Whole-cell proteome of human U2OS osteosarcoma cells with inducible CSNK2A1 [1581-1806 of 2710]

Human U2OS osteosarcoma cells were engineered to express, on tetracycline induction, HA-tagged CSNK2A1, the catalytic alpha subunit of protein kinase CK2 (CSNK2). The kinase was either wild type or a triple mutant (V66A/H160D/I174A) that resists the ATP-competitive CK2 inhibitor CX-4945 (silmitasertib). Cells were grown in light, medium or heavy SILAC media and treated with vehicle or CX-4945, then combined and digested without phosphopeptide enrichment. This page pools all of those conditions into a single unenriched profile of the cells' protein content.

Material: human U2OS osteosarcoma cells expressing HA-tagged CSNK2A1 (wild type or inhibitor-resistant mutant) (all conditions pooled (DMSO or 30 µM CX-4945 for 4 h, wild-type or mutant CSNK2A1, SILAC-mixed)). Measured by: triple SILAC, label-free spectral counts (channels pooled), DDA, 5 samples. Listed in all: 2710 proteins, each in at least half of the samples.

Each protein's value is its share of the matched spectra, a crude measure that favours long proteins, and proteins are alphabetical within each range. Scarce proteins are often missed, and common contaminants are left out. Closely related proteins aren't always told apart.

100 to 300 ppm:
- AAR2
- ADAM9
- ALDH6A1
- APOL2
- ARPC3
- BPNT1
- CBX1
- CCDC51
- CHP1
- CNOT1
- CRNKL1
- DCUN1D1
- DDX23
- DIMT1
- DSG2
- EHBP1L1
- EML4
- ENOPH1
- ERI3
- FANCI
- FIS1
- GBE1
- GGH
- GORASP2
- GPHN
- GTF2F1
- GTF3C1
- HBS1L
- HSDL2
- IDH3A
- ISG15
- ISOC1
- KIF23
- KIF2C
- LAMP2
- LAT2
- LSS
- MAP2K2
- MARK2
- MRPL45
- MRPS7
- MTDH
- NOL11
- NUCKS1
- NUDCD1
- NUP133
- NUP37
- OSBPL9
- PCLAF
- PDCL3
- PGAM5
- PLCB3
- PLOD1
- PPCS
- PSAT1
- PSMB6
- QRICH1
- QTRT1
- RAB6A/RAB39A
- RAB8B
- RBMS1/RBMS3
- RDH11
- RNPS1
- RPL34
- RPS6KA2/RPS6KA1
- SLC25A4
- SLC25A6
- SMARCAD1
- SMS
- SOAT1
- SPC24
- SRSF10
- STXBP3
- SUMO1P1/SUMO1
- TBRG4
- TKFC
- TMEM33
- TP53I3
- TRIP12
- TST
- UBE2I
- UBE2O
- UNC13D
- UTP14C/UTP14A
- UTRN
- VPS28
- WTAP
- ZC3H4

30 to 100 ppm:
- ACTR10
- AFDN
- AP1S2/AP1S1
- APOE
- ARF5
- ARIH2
- ARPC2
- ATL2
- ATP6V1H
- ATXN2
- AUP1
- BABAM1
- BCL2L13
- CDC27
- CDK9
- CEP41
- CHMP5
- CLPX
- DCK
- DCTN5
- DDX24
- DDX42
- DDX54
- DOCK7
- DUS2
- EIF2D
- EIF3H
- EIF4E2
- EMC2
- ERBIN
- EXOSC1
- FAHD2B/FAHD2A
- FKBP8
- FLOT2
- GLTP
- GMPPB
- GNA13
- GTPBP4
- HLA-C
- HSD17B12
- IFIT5
- IGBP1
- IMPDH1
- LARP4
- LMAN1
- LYAR
- MAGEA1
- MAVS
- MPHOSPH10
- MRPL13
- MRPL3
- MRPS5
- MRTO4
- NAA10/NAA11
- NELFA
- NELFB
- NMD3
- NMNAT1
- NUFIP2
- NUMB
- NUP153
- NUP54
- NXF1
- PARVB/PARVA
- PDCD6
- PIH1D1
- PLAUR
- PLGRKT
- POLE3
- POLR1C
- POLR2H
- PPM1F
- PPP1R2/PPP1R2B
- PPP1R9B/PPP1R9A
- PPP6C
- PRKAR1A/PRKAR1B
- PRPF38B
- PRRC1
- PSMD10
- PSMF1
- PSMG1
- PSMG2
- PUM3
- PURA
- QNG1
- RAB13/RAB15
- RAB21
- RAB35
- RANBP3
- RAP1GDS1
- RAP2A/RAP2B
- RAVER1
- RBM17
- RMDN1
- RNMT
- RPL37AP8/RPL37A
- RPS24
- RRP8
- SAR1A
- SCD
- SDF2L1
- SEC23IP
- SEPTIN6
- SMARCD2
- SMPD4
- SNX1
- SNX5
- SRI
- TBC1D10B
- TBCD
- TCEA1/TCEA2
- THOC5
- TIA1
- TJP1
- TMED10
- TMED5
- TMED7
- TMEM109
- TNS2/TNS3
- TRIO
- TRMT10C
- TUBGCP3
- UBAP2
- UBE2Z
- UBTF
- UHRF1
- USP11/USP4
- USP15
- UTP4
- VBP1
- WASHC5
- WDR75
- YRDC
- YTHDF3
- YY1
- ZFP91
- ZFPL1
- ZMPSTE24